Cricetulus griseus Gfm1 Elongation factor G, mitochondrial [G3I518]

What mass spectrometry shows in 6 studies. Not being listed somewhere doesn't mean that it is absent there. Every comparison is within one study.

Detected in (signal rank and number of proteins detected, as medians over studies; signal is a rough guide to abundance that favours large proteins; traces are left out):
CHO-K1GS cells; #100 of 4700 (1 study)
CHO-K1 cells; #470 of 4400 (3 studies, 290 to 680)
V79 cells; #840 of 2200 (1 study)
CHO cells; #770 of 1100 (1 study)

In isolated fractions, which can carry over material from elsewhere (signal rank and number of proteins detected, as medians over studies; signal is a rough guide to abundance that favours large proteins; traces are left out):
CHO cells, subcellular fractions pooled; #540 of 4600 (1 study)

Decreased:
non-antibody-producing CHO-K1GS cells grown in shake-flask culture; stationary phase (168 h) vs exponential growth phase (96 h): 1.5× (n=4)